**Oxidized phospholipid species detected in vehicle-treated human MDA-MB-231 breast cancer cells**

Human MDA-MB-231 triple-negative breast cancer cells were exposed to the DMSO vehicle for 2 h, then harvested and extracted for phospholipids. A targeted panel measured phosphatidylcholine (PC), phosphatidylethanolamine (PE) and phosphatidylinositol (PI) species in which an arachidonoyl (20:4) or adrenoyl (22:4) chain carries one, two or three extra oxygens (;O, ;O2, ;O3), the products of membrane lipid peroxidation. Species labelled tentative are adrenoyl-containing species assigned with less certainty.

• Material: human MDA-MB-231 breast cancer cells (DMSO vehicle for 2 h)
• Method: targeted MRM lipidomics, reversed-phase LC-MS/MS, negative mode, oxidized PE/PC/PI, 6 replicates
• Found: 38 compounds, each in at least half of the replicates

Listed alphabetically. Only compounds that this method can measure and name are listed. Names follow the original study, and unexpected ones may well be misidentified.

| compound | detected in |
| --- | --- |
| PC 16:0/20:4;O | 6/6 |
| PC 16:0/20:4;O2 | 6/6 |
| PC 16:0/20:4;O3 | 6/6 |
| PC 16:0/22:4;O | 6/6 |
| PC 16:0/22:4;O2 (tentative) | 3/6 |
| PC 18:0/20:4;O | 6/6 |
| PC 18:0/20:4;O2 | 6/6 |
| PC 18:0/20:4;O3 | 6/6 |
| PC 18:0/22:4;O | 6/6 |
| PC 18:1/20:4;O | 6/6 |
| PC 18:1/20:4;O2 | 6/6 |
| PC 18:1/20:4;O3 | 6/6 |
| PE 16:0/20:4;O | 6/6 |
| PE 16:0/20:4;O2 | 3/6 |
| PE 16:0/20:4;O3 | 3/6 |
| PE 16:0/22:4;O | 6/6 |
| PE 16:0/22:4;O2 (tentative) | 3/6 |
| PE 16:0/22:4;O3 (tentative) | 3/6 |
| PE 18:0/20:4;O | 6/6 |
| PE 18:0/20:4;O2 | 6/6 |
| PE 18:0/20:4;O3 | 6/6 |
| PE 18:0/22:4;O | 3/6 |
| PE 18:0/22:4;O2 (tentative) | 6/6 |
| PE 18:0/22:4;O3 (tentative) | 5/6 |
| PE 18:1/20:4;O | 6/6 |
| PE 18:1/20:4;O2 | 6/6 |
| PE 18:1/20:4;O3 | 6/6 |
| PI 16:0/20:4;O | 3/6 |
| PI 16:0/20:4;O3 | 3/6 |
| PI 18:0/20:4;O | 3/6 |
| PI 18:0/20:4;O2 | 3/6 |
| PI 18:0/20:4;O3 | 3/6 |
| PI 18:0/22:4;O | 3/6 |
| PI 18:0/22:4;O2 (tentative) | 3/6 |
| PI 18:0/22:4;O3 (tentative) | 3/6 |
| PI 18:1/20:4;O | 3/6 |
| PI 18:1/20:4;O2 | 3/6 |
| PI 18:1/20:4;O3 | 3/6 |

This is a targeted panel of peroxidation products, so the list reflects what the assay was built to detect rather than the full lipid content of the cells. Oxidized species are present at a low baseline even in untreated cells, which is the reference against which ferroptosis inducers are judged.